# MPK2 (Mitogen-activated protein kinase 2) in Oryza sativa

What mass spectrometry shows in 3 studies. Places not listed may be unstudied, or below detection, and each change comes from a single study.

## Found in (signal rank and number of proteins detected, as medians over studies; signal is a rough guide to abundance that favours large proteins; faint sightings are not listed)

• leaf (Oryza sativa with Magnaporthe oryzae)	no. 1100 of 2300 (1 study)
• seed	no. 2300 of 6000 (1 study)
• leaf	no. 2200 of 4600 (2 studies, 1100 to 3200)

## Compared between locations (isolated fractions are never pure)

• seed vs leaf [Oryza sativa]: 5.3x higher (n=3)